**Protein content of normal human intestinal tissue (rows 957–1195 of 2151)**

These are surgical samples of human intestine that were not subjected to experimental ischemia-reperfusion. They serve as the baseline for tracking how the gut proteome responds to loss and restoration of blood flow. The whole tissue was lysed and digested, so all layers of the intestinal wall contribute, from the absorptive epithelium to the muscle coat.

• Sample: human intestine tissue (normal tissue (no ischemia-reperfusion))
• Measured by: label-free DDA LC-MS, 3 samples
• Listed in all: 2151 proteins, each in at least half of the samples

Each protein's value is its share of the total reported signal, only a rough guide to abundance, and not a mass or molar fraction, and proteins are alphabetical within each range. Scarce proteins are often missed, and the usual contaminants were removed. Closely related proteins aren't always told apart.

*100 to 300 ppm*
• ACOT1/ACOT2
• ADH4
• AFDN
• AFM
• AGT
• AIF1
• AK3
• ALAD
• ANXA7
• APEH
• APEX1
• ARGLU1
• ARHGAP1
• ARPC2
• ASPH
• ATP5PO
• BAX
• BCLAF1
• BIN1
• BPNT1
• CAVIN3
• CBX3
• CCDC12
• CCT4
• CCT5
• CCT8
• CDKN1B
• CHMP1A
• CIB1
• CIRBP
• COPG1
• COPZ1
• CRYZ
• CS
• CTSS
• CUTA
• CYB5B
• CYP2C9
• CZIB
• DAP
• DDAH2
• DDC
• DNAJC8
• DNPEP
• DSC2
• DSP
• DYNLL1
• DYNLL2
• EFEMP1
• EIF2S2
• EIF4A1
• EIF4G1
• ENPP3
• EPX
• F11R
• FAM120A
• FAM136A
• FH
• FIP1L1
• FKBP2
• G3BP1
• GCHFR
• GLIPR2
• GMFB
• GNA11
• GNAI2
• GNB2
• GPX1
• GSTM3
• GUCA2A
• HMGCS2
• HNRNPF
• HNRNPH1
• HP1BP3
• HSD17B11
• HSD17B2
• HSPG2
• IDH3A
• IGKV2-24/IGKV2D-24
• IGLV3-25
• IMPA1
• IQGAP2
• ITGA6
• ITGAV
• ITGB2
• JUP
• KIAA1671
• KIF5B
• LAMA4
• LMOD1
• LRPAP1
• LRRFIP2
• LSM14A
• MATR3
• MAVS
• MBP
• MCAM
• MISP3
• MT-ATP8
• MTARC2
• MYO15B
• NAALADL1
• NAPRT
• NASP
• NDUFS5
• NDUFS8
• NDUFV3
• NIF3L1
• NOLC1
• OCLN
• OSTF1
• PA2G4
• PACSIN2
• PAFAH1B2
• PCBD1
• PCBP2
• PDLIM2
• PDXDC1
• PHB1
• PICALM
• PIN1
• PKP2
• PLG
• PMM2
• PNN
• PPP1R12B
• PRRC2C
• PRSS2/PRSS3P2
• PRTN3
• PSMA2
• PSMA6
• PSMB1
• PSMB2
• PSMB4
• PSMB9
• PSMD4
• PTBP1
• PTPRC
• PYCARD
• RAB8A
• RBM3
• RNASE1
• RNPEP
• RPL15
• RPL36
• RPL38
• RPLP0/RPLP0P6
• RPN1
• RPN2
• RPS2
• RPS6
• SCOC
• SDF4
• SEC13
• SEC22B
• SEC31A
• SELENOS
• SEPTIN7
• SERF2
• SERPINF2
• SKP1
• SLC2A2
• SLC3A1
• SNAP29
• SNU13
• SORBS1
• SPCS2
• SPINK4
• SRSF10
• SRSF5
• SSB
• SUMO1
• SVIL
• TCEA1
• THBS1
• THRAP3
• TMEM119
• TMPRSS15
• TXNL1
• UBAP2L
• UGDH
• UGT2B7
• USO1
• VAT1
• WASF2
• WASHC2A
• XDH
• XPNPEP1
• ZG16

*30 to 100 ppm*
• ACTR1A
• ANP32E
• AOC1
• ARCN1
• ARFGAP2
• ATP2B4
• CCT6A
• CFI
• CNN2
• COL4A1/COL4A5
• CORO1C
• DDX17
• DGAT1
• DIABLO
• EIF6
• EPS8L2
• FLNC
• FUCA1
• GRN
• HAGH
• HEXIM1
• LHPP
• MAOB
• MAT2A
• NAP1L4
• PABPC1/PABPC3
• PAICS
• PALLD
• PALM2AKAP2
• PRAP1
• PRR15L
• RAB5C
• RAC2
• RHOC
• RPL18
• RPS11
• S100P
• SAA2
• SCIN
• SDC1
• SERPIND1
• SNRNP70
• SNX12
• ST14
• TM9SF2
• TNS1
• UGP2
• VTA1
• WASL
• XRCC6